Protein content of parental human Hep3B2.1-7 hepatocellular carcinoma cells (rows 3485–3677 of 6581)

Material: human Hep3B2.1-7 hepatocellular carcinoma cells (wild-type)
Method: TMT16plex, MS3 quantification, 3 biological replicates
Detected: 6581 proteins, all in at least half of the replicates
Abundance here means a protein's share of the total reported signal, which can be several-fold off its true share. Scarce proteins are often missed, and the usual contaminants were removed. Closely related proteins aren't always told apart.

3485. VPS50 (Syndetin) [Q96JG6]  44 ppm
3486. CNOT9 (CCR4-NOT transcription complex subunit 9) [Q92600]  44 ppm
3487. ARID2 (AT-rich interactive domain-containing protein 2) [Q68CP9]  44 ppm
3488. CLMN (Calmin) [Q96JQ2]  44 ppm
3489. YBX3 (Y-box-binding protein 3) [P16989]  44 ppm
3490. DAD1 (Dolichyl-diphosphooligosaccharide--protein glycosyltransferase subunit DAD1) [P61803]  44 ppm
3491. ABHD14B (Putative protein-lysine deacylase ABHD14B) [Q96IU4]  44 ppm
3492. FNDC3A (Fibronectin type-III domain-containing protein 3A) [Q9Y2H6]  44 ppm
3493. NOM1 (Nucleolar MIF4G domain-containing protein 1) [Q5C9Z4]  44 ppm
3494. RPL35 (Large ribosomal subunit protein uL29) [P42766]  44 ppm
3495. CCDC134 (Coiled-coil domain-containing protein 134) [Q9H6E4]  44 ppm
3496. ENO2 (Gamma-enolase) [P09104]  44 ppm
3497. CHMP2A (Charged multivesicular body protein 2a) [O43633]  44 ppm
3498. TCEAL4 (Transcription elongation factor A protein-like 4) [Q96EI5]  44 ppm
3499. ELP3 (Elongator complex protein 3) [Q9H9T3]  44 ppm
3500. PAXIP1 (PAX-interacting protein 1) [Q6ZW49]  44 ppm
3501. BACC1 (BPTF-associated chromatin complex component 1) [Q8IXM2]  44 ppm
3502. BUD13 (BUD13 homolog) [Q9BRD0]  44 ppm
3503. PAXX (Protein PAXX) [Q9BUH6]  44 ppm
3504. SERPINB2 (Plasminogen activator inhibitor 2) [P05120]  44 ppm
3505. GNAI3 (Guanine nucleotide-binding protein G(i) subunit alpha-3) [P08754]  44 ppm
3506. QTRT1 (Queuine tRNA-ribosyltransferase catalytic subunit 1) [Q9BXR0]  44 ppm
3507. UBAC2 (Ubiquitin-associated domain-containing protein 2) [Q8NBM4]  44 ppm
3508. HAX1 (HCLS1-associated protein X-1) [O00165]  44 ppm
3509. OPLAH (5-oxoprolinase) [O14841]  44 ppm
3510. AK6 (Adenylate kinase isoenzyme 6) [Q9Y3D8]  44 ppm
3511. SYNC (Syncoilin) [Q9H7C4]  43 ppm
3512. CRYZL1 (Quinone oxidoreductase-like protein 1) [O95825]  43 ppm
3513. MPHOSPH8 (M-phase phosphoprotein 8) [Q99549]  43 ppm
3514. MRPS31 (Small ribosomal subunit protein mS31) [Q92665]  43 ppm
3515. RABEP2 (Rab GTPase-binding effector protein 2) [Q9H5N1]  43 ppm
3516. TMEM97 (Sigma intracellular receptor 2) [Q5BJF2]  43 ppm
3517. IRS2 (Insulin receptor substrate 2) [Q9Y4H2]  43 ppm
3518. ABT1 (Activator of basal transcription 1) [Q9ULW3]  43 ppm
3519. REXO2 (Oligoribonuclease, mitochondrial) [Q9Y3B8]  43 ppm
3520. UBXN4 (UBX domain-containing protein 4) [Q92575]  43 ppm
3521. UBQLN1 (Ubiquilin-1) [Q9UMX0]  43 ppm
3522. SAR1A (Small COPII coat GTPase SAR1A) [Q9NR31]  43 ppm
3523. PMVK (Phosphomevalonate kinase) [Q15126]  43 ppm
3524. SHROOM2 (Protein Shroom2) [Q13796]  43 ppm
3525. SUMO2 (Small ubiquitin-related modifier 2) [P61956]  43 ppm
3526. TRAPPC3 (Trafficking protein particle complex subunit 3) [O43617]  43 ppm
3527. ZMYM2 (Zinc finger MYM-type protein 2) [Q9UBW7]  43 ppm
3528. CNOT11 (CCR4-NOT transcription complex subunit 11) [Q9UKZ1]  43 ppm
3529. MED15 (Mediator of RNA polymerase II transcription subunit 15) [Q96RN5]  43 ppm
3530. PDPK1 (3-phosphoinositide-dependent protein kinase 1) [O15530]  43 ppm
3531. RASA1 (Ras GTPase-activating protein 1) [P20936]  43 ppm
3532. AGXT (Alanine--glyoxylate aminotransferase) [P21549]  43 ppm
3533. NME7 (Nucleoside diphosphate kinase homolog 7) [Q9Y5B8]  43 ppm
3534. ACTR8 (Actin-related protein 8) [Q9H981]  43 ppm
3535. POLR2L (DNA-directed RNA polymerases I, II, and III subunit RPABC5) [P62875]  43 ppm
3536. CLYBL (Citramalyl-CoA lyase, mitochondrial) [Q8N0X4]  43 ppm
3537. LYN (Tyrosine-protein kinase Lyn) [P07948]  43 ppm
3538. TBC1D4 (TBC1 domain family member 4) [O60343]  43 ppm
3539. SLC27A4 (Long-chain fatty acid transport protein 4) [Q6P1M0]  43 ppm
3540. TMEM205 (Transmembrane protein 205) [Q6UW68]  43 ppm
3541. TANC1 (Protein TANC1) [Q9C0D5]  43 ppm
3542. INHBE (Inhibin beta E chain) [P58166]  43 ppm
3543. CLNS1A (Methylosome subunit pICln) [P54105]  43 ppm
3544. EP300 (Histone acetyltransferase p300) [Q09472]  43 ppm
3545. ORM1 (Alpha-1-acid glycoprotein 1) [P02763]  43 ppm
3546. CSRP1 (Cysteine and glycine-rich protein 1) [P21291]  43 ppm
3547. ELMO2 (Engulfment and cell motility protein 2) [Q96JJ3]  43 ppm
3548. SIRT6 (NAD-dependent protein deacylase sirtuin-6) [Q8N6T7]  43 ppm
3549. MRPL57 (Large ribosomal subunit protein mL63) [Q9BQC6]  43 ppm
3550. TMEM11 (Transmembrane protein 11, mitochondrial) [P17152]  43 ppm
3551. RTCA (RNA 3'-terminal phosphate cyclase) [O00442]  42 ppm
3552. DYRK1A (Dual specificity tyrosine-phosphorylation-regulated kinase 1A) [Q13627]  42 ppm
3553. LPXN (Leupaxin) [O60711]  42 ppm
3554. MTMR14 (Phosphatidylinositol-3,5-bisphosphate 3-phosphatase MTMR14) [Q8NCE2]  42 ppm
3555. CHST14 (Carbohydrate sulfotransferase 14) [Q8NCH0]  42 ppm
3556. CDK12 (Cyclin-dependent kinase 12) [Q9NYV4]  42 ppm
3557. MBNL3 (Muscleblind-like protein 3) [Q9NUK0]  42 ppm
3558. ANKRD13A (Ankyrin repeat domain-containing protein 13A) [Q8IZ07]  42 ppm
3559. IKBKB (Inhibitor of nuclear factor kappa-B kinase subunit beta) [O14920]  42 ppm
3560. YTHDF3 (YTH domain-containing family protein 3) [Q7Z739]  42 ppm
3561. PEX11B (Peroxisomal membrane protein 11B) [O96011]  42 ppm
3562. NEDD1 (Protein NEDD1) [Q8NHV4]  42 ppm
3563. LLPH (Protein LLP homolog) [Q9BRT6]  42 ppm
3564. MARCHF5 (E3 ubiquitin-protein ligase MARCHF5) [Q9NX47]  42 ppm
3565. HDHD2 (Haloacid dehalogenase-like hydrolase domain-containing protein 2) [Q9H0R4]  42 ppm
3566. KRI1 (Protein KRI1 homolog) [Q8N9T8]  42 ppm
3567. TTC19 (Tetratricopeptide repeat protein 19, mitochondrial) [Q6DKK2]  42 ppm
3568. FILIP1L (Filamin A-interacting protein 1-like) [Q4L180]  42 ppm
3569. AURKA (Aurora kinase A) [O14965]  42 ppm
3570. RAB8A (Ras-related protein Rab-8A) [P61006]  42 ppm
3571. ALG13 (UDP-N-acetylglucosamine transferase subunit ALG13) [Q9NP73]  42 ppm
3572. CDC123 (Translation initiation factor eIF2 assembly protein) [O75794]  42 ppm
3573. DCUN1D1 (DCN1-like protein 1) [Q96GG9]  42 ppm
3574. KIF1C (Kinesin-like protein KIF1C) [O43896]  42 ppm
3575. DENND10 (DENN domain-containing protein 10) [Q8TCE6]  42 ppm
3576. SPC24 (Kinetochore protein Spc24) [Q8NBT2]  42 ppm
3577. C8orf82 (UPF0598 protein C8orf82) [Q6P1X6]  42 ppm
3578. BRD9 (Bromodomain-containing protein 9) [Q9H8M2]  42 ppm
3579. MOB4 (MOB-like protein phocein) [Q9Y3A3]  41 ppm
3580. ABR (Active breakpoint cluster region-related protein) [Q12979]  41 ppm
3581. RFK (Riboflavin kinase) [Q969G6]  41 ppm
3582. TMED1 (Transmembrane emp24 domain-containing protein 1) [Q13445]  41 ppm
3583. CCDC124 (Coiled-coil domain-containing protein 124) [Q96CT7]  41 ppm
3584. IFI16 (Gamma-interferon-inducible protein 16) [Q16666]  41 ppm
3585. RRP36 (Ribosomal RNA processing protein 36 homolog) [Q96EU6]  41 ppm
3586. HID1 (Protein HID1) [Q8IV36]  41 ppm
3587. SENP3 (Sentrin-specific protease 3) [Q9H4L4]  41 ppm
3588. EPHB2 (Ephrin type-B receptor 2) [P29323]  41 ppm
3589. MAPKAPK2 (MAP kinase-activated protein kinase 2) [P49137]  41 ppm
3590. CTDSPL2 (CTD small phosphatase-like protein 2) [Q05D32]  41 ppm
3591. PITHD1 (PITH domain-containing protein 1) [Q9GZP4]  41 ppm
3592. GHITM (Growth hormone-inducible transmembrane protein) [Q9H3K2]  41 ppm
3593. MRPS2 (Small ribosomal subunit protein uS2m) [Q9Y399]  41 ppm
3594. HSPA13 (Heat shock 70 kDa protein 13) [P48723]  41 ppm
3595. ZNF384 (Zinc finger protein 384) [Q8TF68]  41 ppm
3596. ZFYVE19 (Abscission/NoCut checkpoint regulator) [Q96K21]  41 ppm
3597. MCAT (Malonyl-CoA-acyl carrier protein transacylase, mitochondrial) [Q8IVS2]  41 ppm
3598. PDSS2 (All trans-polyprenyl-diphosphate synthase PDSS2) [Q86YH6]  41 ppm
3599. USP36 (Ubiquitin carboxyl-terminal hydrolase 36) [Q9P275]  41 ppm
3600. FDX1 (Adrenodoxin, mitochondrial) [P10109]  41 ppm
3601. HSPA1L (Heat shock 70 kDa protein 1-like) [P34931]  41 ppm
3602. SEPHS2 (Selenide, water dikinase 2) [Q99611]  41 ppm
3603. QRICH1 (Transcriptional regulator QRICH1) [Q2TAL8]  41 ppm
3604. GTF2F2 (General transcription factor IIF subunit 2) [P13984]  41 ppm
3605. SMC6 (Structural maintenance of chromosomes protein 6) [Q96SB8]  41 ppm
3606. MNAT1 (CDK-activating kinase assembly factor MAT1) [P51948]  41 ppm
3607. LAS1L (Ribosomal biogenesis protein LAS1L) [Q9Y4W2]  41 ppm
3608. LZTFL1 (Leucine zipper transcription factor-like protein 1) [Q9NQ48]  41 ppm
3609. ERCC4 (DNA repair endonuclease XPF) [Q92889]  41 ppm
3610. HECTD3 (E3 ubiquitin-protein ligase HECTD3) [Q5T447]  41 ppm
3611. KIF3B (Kinesin-like protein KIF3B) [O15066]  41 ppm
3612. OTUD6B (Deubiquitinase OTUD6B) [Q8N6M0]  41 ppm
3613. RNF167 (E3 ubiquitin-protein ligase RNF167) [Q9H6Y7]  41 ppm
3614. WDR48 (WD repeat-containing protein 48) [Q8TAF3]  41 ppm
3615. URGCP (Up-regulator of cell proliferation) [Q8TCY9]  41 ppm
3616. PUM2 (Pumilio homolog 2) [Q8TB72]  41 ppm
3617. RNGTT (mRNA-capping enzyme) [O60942]  41 ppm
3618. RRM2 (Ribonucleoside-diphosphate reductase subunit M2) [P31350]  41 ppm
3619. UBE2S (Ubiquitin-conjugating enzyme E2 S) [Q16763]  41 ppm
3620. GATB (Glutamyl-tRNA(Gln) amidotransferase subunit B, mitochondrial) [O75879]  41 ppm
3621. MAK16 (Protein MAK16 homolog) [Q9BXY0]  41 ppm
3622. P3H2 (Prolyl 3-hydroxylase 2) [Q8IVL5]  41 ppm
3623. SREK1 (Splicing regulatory glutamine/lysine-rich protein 1) [Q8WXA9]  40 ppm
3624. ACP2 (Lysosomal acid phosphatase) [P11117]  40 ppm
3625. TMEM165 (Putative divalent cation/proton antiporter TMEM165) [Q9HC07]  40 ppm
3626. ARHGEF16 (Rho guanine nucleotide exchange factor 16) [Q5VV41]  40 ppm
3627. RRAS (Ras-related protein R-Ras) [P10301]  40 ppm
3628. CWF19L2 (CWF19-like protein 2) [Q2TBE0]  40 ppm
3629. MSI2 (RNA-binding protein Musashi homolog 2) [Q96DH6]  40 ppm
3630. HRAS (GTPase HRas) [P01112]  40 ppm
3631. SOAT1 (Sterol O-acyltransferase 1) [P35610]  40 ppm
3632. PHF23 (PHD finger protein 23) [Q9BUL5]  40 ppm
3633. FN3K (Fructosamine-3-kinase) [Q9H479]  40 ppm
3634. STX5 (Syntaxin-5) [Q13190]  40 ppm
3635. GLMN (Glomulin) [Q92990]  40 ppm
3636. NNMT (Nicotinamide N-methyltransferase) [P40261]  40 ppm
3637. THEM4 (Acyl-coenzyme A thioesterase THEM4) [Q5T1C6]  40 ppm
3638. PHKB (Phosphorylase b kinase regulatory subunit beta) [Q93100]  40 ppm
3639. HMG20A (High mobility group protein 20A) [Q9NP66]  40 ppm
3640. CAMSAP2 (Calmodulin-regulated spectrin-associated protein 2) [Q08AD1]  40 ppm
3641. ARSB (Arylsulfatase B) [P15848]  40 ppm
3642. NDUFB7 (NADH dehydrogenase [ubiquinone] 1 beta subcomplex subunit 7) [P17568]  40 ppm
3643. HYPK (Huntingtin-interacting protein K) [Q9NX55]  40 ppm
3644. AXL (Tyrosine-protein kinase receptor UFO) [P30530]  40 ppm
3645. ACTR1B (Beta-centractin) [P42025]  40 ppm
3646. DDA1 (DET1- and DDB1-associated protein 1) [Q9BW61]  40 ppm
3647. SPOUT1 (28S rRNA (uridine-N(3))-methyltransferase) [Q5T280]  40 ppm
3648. COG1 (Conserved oligomeric Golgi complex subunit 1) [Q8WTW3]  40 ppm
3649. RABGGTB (Geranylgeranyl transferase type-2 subunit beta) [P53611]  40 ppm
3650. PAFAH1B2 (Platelet-activating factor acetylhydrolase IB subunit alpha2) [P68402]  40 ppm
3651. SPATS2 (Spermatogenesis-associated serine-rich protein 2) [Q86XZ4]  40 ppm
3652. FBXL18 (F-box/LRR-repeat protein 18) [Q96ME1]  40 ppm
3653. TGFB2 (Transforming growth factor beta-2 proprotein) [P61812]  40 ppm
3654. GLA (Alpha-galactosidase A) [P06280]  40 ppm
3655. DAPK1 (Death-associated protein kinase 1) [P53355]  40 ppm
3656. ATRN (Attractin) [O75882]  39 ppm
3657. SMG5 (Nonsense-mediated mRNA decay factor SMG5) [Q9UPR3]  39 ppm
3658. PPP2CA (Serine/threonine-protein phosphatase 2A catalytic subunit alpha isoform) [P67775]  39 ppm
3659. ORC5 (Origin recognition complex subunit 5) [O43913]  39 ppm
3660. CIAO2B (Cytosolic iron-sulfur assembly component 2B) [Q9Y3D0]  39 ppm
3661. ATG3 (Ubiquitin-like-conjugating enzyme ATG3) [Q9NT62]  39 ppm
3662. VRK2 (Serine/threonine-protein kinase VRK2) [Q86Y07]  39 ppm
3663. UBR2 (E3 ubiquitin-protein ligase UBR2) [Q8IWV8]  39 ppm
3664. PARL (Presenilin-associated rhomboid-like protein, mitochondrial) [Q9H300]  39 ppm
3665. TOMM40L (Mitochondrial import receptor subunit TOM40B) [Q969M1]  39 ppm
3666. NDRG3 (Protein NDRG3) [Q9UGV2]  39 ppm
3667. SMNDC1 (Survival of motor neuron-related-splicing factor 30) [O75940]  39 ppm
3668. WRAP53 (Telomerase Cajal body protein 1) [Q9BUR4]  39 ppm
3669. NMT2 (Glycylpeptide N-tetradecanoyltransferase 2) [O60551]  39 ppm
3670. CCDC12 (Coiled-coil domain-containing protein 12) [Q8WUD4]  39 ppm
3671. BLOC1S5 (Biogenesis of lysosome-related organelles complex 1 subunit 5) [Q8TDH9]  39 ppm
3672. CLTCL1 (Clathrin heavy chain 2) [P53675]  39 ppm
3673. AKT1S1 (Proline-rich AKT1 substrate 1) [Q96B36]  39 ppm
3674. REEP5 (Receptor expression-enhancing protein 5) [Q00765]  39 ppm
3675. GTF2E2 (Transcription initiation factor IIE subunit beta) [P29084]  39 ppm
3676. COQ9 (Ubiquinone biosynthesis protein COQ9, mitochondrial) [O75208]  39 ppm
3677. MBNL1 (Muscleblind-like protein 1) [Q9NR56]  39 ppm